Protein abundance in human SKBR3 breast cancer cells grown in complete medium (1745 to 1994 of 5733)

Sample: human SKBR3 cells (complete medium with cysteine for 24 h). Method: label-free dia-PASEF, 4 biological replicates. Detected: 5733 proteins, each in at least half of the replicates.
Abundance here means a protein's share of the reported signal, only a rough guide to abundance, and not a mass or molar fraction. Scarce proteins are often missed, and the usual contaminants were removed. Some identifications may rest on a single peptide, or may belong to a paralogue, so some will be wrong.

* CRIPT [Q9P021]: 74 ppm
* ZNF217 [O75362]: 73 ppm
* LEMD3 [Q9Y2U8]: 73 ppm
* BPTF [Q12830]: 73 ppm
* NCBP2 [P52298]: 73 ppm
* NFU1 [Q9UMS0]: 73 ppm
* KIF4A [O95239]: 73 ppm
* RIF1 [Q5UIP0]: 73 ppm
* IFI30 [P13284]: 73 ppm
* DLG1 [Q12959]: 73 ppm
* GSS [P48637]: 73 ppm
* PSMC6 [P62333]: 73 ppm
* HSBP1 [O75506]: 73 ppm
* LUZP1 [Q86V48]: 73 ppm
* SDF2 [Q99470]: 73 ppm
* SMARCC1 [Q92922]: 73 ppm
* FLOT1 [O75955]: 73 ppm
* SPC24 [Q8NBT2]: 73 ppm
* PPME1 [Q9Y570]: 72 ppm
* ATP5MK [Q96IX5]: 72 ppm
* TGOLN2 [O43493]: 72 ppm
* XPO1 [O14980]: 72 ppm
* VPS13C [Q709C8]: 72 ppm
* STEEP1 [Q9H5V9]: 72 ppm
* ITGB1 [P05556]: 72 ppm
* ACTR1A [P61163]: 72 ppm
* CD47 [Q08722]: 72 ppm
* RGS22 [Q8NE09]: 72 ppm, detected in 2 of 4
* CAAP1 [Q9H8G2]: 72 ppm
* TK1 [P04183]: 72 ppm
* NPC2 [P61916]: 72 ppm
* TOMM22 [Q9NS69]: 72 ppm
* MIER1 [Q8N108]: 72 ppm
* NDUFA4 [O00483]: 72 ppm
* DENND4C [Q5VZ89]: 71 ppm
* STT3A [P46977]: 71 ppm
* SRP72 [O76094]: 71 ppm
* PTGFRN [Q9P2B2]: 71 ppm
* RAB25 [P57735]: 71 ppm
* RALB [P11234]: 71 ppm
* AHCTF1 [Q8WYP5]: 71 ppm
* PSMD3 [O43242]: 71 ppm
* STK26 [Q9P289]: 71 ppm
* INPPL1 [O15357]: 71 ppm
* NHSL3 [Q9P206]: 71 ppm
* PSMD11 [O00231]: 71 ppm
* BOLA3 [Q53S33]: 71 ppm
* NUDT15 [Q9NV35]: 71 ppm
* RARS1 [P54136]: 70 ppm
* RHOB [P62745]: 70 ppm
* PRKCD [Q05655]: 70 ppm
* OPA1 [O60313]: 70 ppm
* TUBG1 [P23258]: 70 ppm
* NECAP1 [Q8NC96]: 70 ppm
* GATAD2A [Q86YP4]: 70 ppm
* PPHLN1 [Q8NEY8]: 70 ppm
* CEBPB [P17676]: 70 ppm
* ATP6V1A [P38606]: 70 ppm
* CCAR2 [Q8N163]: 70 ppm
* TPP1 [O14773]: 70 ppm
* DNAJB6 [O75190]: 70 ppm
* DLG3 [Q92796]: 70 ppm
* CTPS1 [P17812]: 70 ppm
* LAP3 [P28838]: 70 ppm
* SCOC [Q9UIL1]: 70 ppm
* METAP1 [P53582]: 70 ppm
* EXOSC10 [Q01780]: 70 ppm
* CCDC137 [Q6PK04]: 70 ppm
* RMDN1 [Q96DB5]: 70 ppm
* RPAP3 [Q9H6T3]: 70 ppm
* PUM1 [Q14671]: 70 ppm
* RTN3 [O95197]: 70 ppm
* IRF2BP1 [Q8IU81]: 70 ppm
* RWDD4 [Q6NW29]: 69 ppm
* SLC25A3 [Q00325]: 69 ppm
* NELFA [Q9H3P2]: 69 ppm
* PSMB4 [P28070]: 69 ppm
* EIF2S3 [P41091]: 69 ppm
* MEA1 [Q16626]: 69 ppm
* RAB2A [P61019]: 69 ppm
* LYPLA1 [O75608]: 69 ppm
* PARD3 [Q8TEW0]: 69 ppm
* EPHX1 [P07099]: 69 ppm
* MPHOSPH6 [Q99547]: 69 ppm
* AKAP1 [Q92667]: 69 ppm
* VARS1 [P26640]: 69 ppm
* FNBP4 [Q8N3X1]: 69 ppm
* ETFDH [Q16134]: 69 ppm, detected in 3 of 4
* CDR2L [Q86X02]: 69 ppm
* BCL10 [O95999]: 69 ppm
* RAB6A [P20340]: 68 ppm
* CEP350 [Q5VT06]: 68 ppm
* EEF2K [O00418]: 68 ppm
* MRPS23 [Q9Y3D9]: 68 ppm
* NPLOC4 [Q8TAT6]: 68 ppm
* PRKAR1A [P10644]: 68 ppm
* MFAP1 [P55081]: 68 ppm
* CHP1 [Q99653]: 68 ppm
* SDHA [P31040]: 68 ppm
* LAS1L [Q9Y4W2]: 68 ppm
* GSPT2 [Q8IYD1]: 68 ppm
* USP10 [Q14694]: 68 ppm
* ISCA2 [Q86U28]: 68 ppm
* AATF [Q9NY61]: 68 ppm
* HEATR1 [Q9H583]: 68 ppm
* COBLL1 [Q53SF7]: 68 ppm
* UNC45A [Q9H3U1]: 68 ppm
* LNPEP [Q9UIQ6]: 67 ppm
* DDX54 [Q8TDD1]: 67 ppm
* GOLGA5 [Q8TBA6]: 67 ppm
* NCOA6 [Q14686]: 67 ppm
* PSMB5 [P28074]: 67 ppm
* GCLM [P48507]: 67 ppm
* RAP1GDS1 [P52306]: 67 ppm
* CENPF [P49454]: 67 ppm
* PRP4K [Q13523]: 67 ppm
* CETN2 [P41208]: 67 ppm
* PGAM5 [Q96HS1]: 67 ppm
* GID8 [Q9NWU2]: 67 ppm
* HDDC2 [Q7Z4H3]: 67 ppm
* ASPSCR1 [Q9BZE9]: 67 ppm
* POP1 [Q99575]: 67 ppm
* AKAP13 [Q12802]: 67 ppm
* GFER [P55789]: 67 ppm
* GCLC [P48506]: 67 ppm
* ARID1A [O14497]: 67 ppm
* GSDMD [P57764]: 67 ppm
* EPS15L1 [Q9UBC2]: 67 ppm
* SUN1 [O94901]: 67 ppm
* REL [Q04864]: 67 ppm
* LSR [Q86X29]: 67 ppm
* POLR1E [Q9GZS1]: 67 ppm
* LIMD1 [Q9UGP4]: 66 ppm
* KIAA1217 [Q5T5P2]: 66 ppm
* PLXNB2 [O15031]: 66 ppm
* EIF4EBP2 [Q13542]: 66 ppm
* SH3BP4 [Q9P0V3]: 66 ppm
* CLASP2 [O75122]: 66 ppm
* NUDT4 [Q9NZJ9]: 66 ppm
* NCSTN [Q92542]: 66 ppm
* POLR1C [O15160]: 66 ppm
* NAA15 [Q9BXJ9]: 66 ppm
* Q6ZSR9 (Uncharacterized protein FLJ45252): 66 ppm
* ACTL6A [O96019]: 66 ppm
* AIP [O00170]: 66 ppm
* SF3A2 [Q15428]: 66 ppm
* SLC4A2 [P04920]: 66 ppm
* VPS37C [A5D8V6]: 66 ppm
* GET4 [Q7L5D6]: 66 ppm
* WAC [Q9BTA9]: 66 ppm
* TPRN [Q4KMQ1]: 65 ppm
* GON7 [Q9BXV9]: 65 ppm
* FARSB [Q9NSD9]: 65 ppm
* RELCH [Q9P260]: 65 ppm
* BSG [P35613]: 65 ppm
* ARFGEF3 [Q5TH69]: 65 ppm
* TKFC [Q3LXA3]: 65 ppm
* AIMP2 [Q13155]: 65 ppm
* ARPC3 [O15145]: 65 ppm
* RPRD2 [Q5VT52]: 65 ppm
* SNRNP40 [Q96DI7]: 65 ppm
* RAE1 [P78406]: 65 ppm
* ABHD14B [Q96IU4]: 65 ppm
* TBL2 [Q9Y4P3]: 65 ppm
* LLGL2 [Q6P1M3]: 65 ppm
* SPECC1L [Q69YQ0]: 65 ppm
* ZWINT [O95229]: 65 ppm
* ARHGAP1 [Q07960]: 65 ppm
* SEC63 [Q9UGP8]: 65 ppm
* UQCR10 [Q9UDW1]: 64 ppm
* TUBAL3 [A6NHL2]: 64 ppm
* PCLAF [Q15004]: 64 ppm
* PLEKHA6 [Q9Y2H5]: 64 ppm
* SCIN [Q9Y6U3]: 64 ppm
* NAPA [P54920]: 64 ppm
* STAM2 [O75886]: 64 ppm
* ATP6V1E1 [P36543]: 64 ppm
* HTATSF1 [O43719]: 64 ppm
* NAGK [Q9UJ70]: 64 ppm
* GALK1 [P51570]: 64 ppm
* BCL7B [Q9BQE9]: 64 ppm
* TXNDC9 [O14530]: 63 ppm
* DNAJB12 [Q9NXW2]: 63 ppm
* SNX6 [Q9UNH7]: 63 ppm
* TOMM6 [Q96B49]: 63 ppm
* DNAJC7 [Q99615]: 63 ppm
* NOL10 [Q9BSC4]: 63 ppm
* ARPIN [Q7Z6K5]: 63 ppm
* MRPS6 [P82932]: 63 ppm
* CEBPZ [Q03701]: 63 ppm
* IGBP1 [P78318]: 63 ppm
* NUDT3 [O95989]: 63 ppm
* DOHH [Q9BU89]: 63 ppm
* TCEAL4 [Q96EI5]: 63 ppm
* CHURC1 [Q8WUH1]: 63 ppm
* PAM16 [Q9Y3D7]: 63 ppm
* GGA3 [Q9NZ52]: 63 ppm
* PITPNB [P48739]: 63 ppm
* XRCC1 [P18887]: 63 ppm
* OSBP [P22059]: 63 ppm
* PRPSAP2 [O60256]: 63 ppm
* DAB2IP [Q5VWQ8]: 62 ppm
* SNX2 [O60749]: 62 ppm
* RGS3 [P49796]: 62 ppm
* FAM162A [Q96A26]: 62 ppm
* UBN1 [Q9NPG3]: 62 ppm
* OGDH [Q02218]: 62 ppm
* ANKRD17 [O75179]: 62 ppm
* CFL2 [Q9Y281]: 62 ppm
* PNO1 [Q9NRX1]: 62 ppm
* EIF3K [Q9UBQ5]: 62 ppm
* TYMP [P19971]: 62 ppm
* RPA2 [P15927]: 62 ppm
* KLC4 [Q9NSK0]: 62 ppm
* GPKOW [Q92917]: 62 ppm
* PES1 [O00541]: 62 ppm
* USP8 [P40818]: 61 ppm
* USP36 [Q9P275]: 61 ppm
* OXR1 [Q8N573]: 61 ppm
* GRHPR [Q9UBQ7]: 61 ppm
* SPINT1 [O43278]: 61 ppm
* DRAP1 [Q14919]: 61 ppm
* GFM1 [Q96RP9]: 61 ppm
* CRTC2 [Q53ET0]: 61 ppm
* LRRC40 [Q9H9A6]: 61 ppm
* SMARCA5 [O60264]: 61 ppm
* STOM [P27105]: 61 ppm
* PSMB3 [P49720]: 61 ppm
* CWF19L2 [Q2TBE0]: 61 ppm
* AP1B1 [Q10567]: 61 ppm
* ZNF622 [Q969S3]: 61 ppm
* TRUB1 [Q8WWH5]: 61 ppm
* POM121C [A8CG34]: 61 ppm
* NPC1 [O15118]: 61 ppm
* MRPL34 [Q9BQ48]: 61 ppm
* TRIM56 [Q9BRZ2]: 61 ppm
* GDPD3 [Q7L5L3]: 61 ppm
* ADI1 [Q9BV57]: 61 ppm
* TNPO1 [Q92973]: 61 ppm
* PMVK [Q15126]: 60 ppm
* CC2D1A [Q6P1N0]: 60 ppm
* CDC42EP4 [Q9H3Q1]: 60 ppm
* NSUN2 [Q08J23]: 60 ppm
* SEPTIN11 [Q9NVA2]: 60 ppm
* DAD1 [P61803]: 60 ppm
* ARHGEF35 [A5YM69]: 60 ppm
* KRR1 [Q13601]: 60 ppm
* ACTN1 [P12814]: 60 ppm
* PSMD2 [Q13200]: 60 ppm
* LSM2 [Q9Y333]: 60 ppm